== Mammalian ependymin-related protein 1 (EPDR1) in Equus caballus ==

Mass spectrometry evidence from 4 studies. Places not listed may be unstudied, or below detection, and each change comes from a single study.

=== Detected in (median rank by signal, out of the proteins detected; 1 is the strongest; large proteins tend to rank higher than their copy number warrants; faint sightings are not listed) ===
superficial digital flexor tendon	no. 1000 of 4600 (1 study)
deep digital flexor tendon	no. 1600 of 3900 (1 study)
left atrium	no. 1400 of 3100 (3 studies, 1400 to 1600)
right atrium	no. 1900 of 3900 (2 studies, 1300 to 2600)
left ventricle	no. 1900 of 3600 (2 studies, 1300 to 2500)
common digital extensor tendon	no. 2500 of 3800 (1 study)
right ventricle	no. 2800 of 4600 (1 study)

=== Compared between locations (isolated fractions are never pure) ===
Equus caballus | superficial digital flexor tendon vs common digital extensor tendon | 2.2x higher (n=19)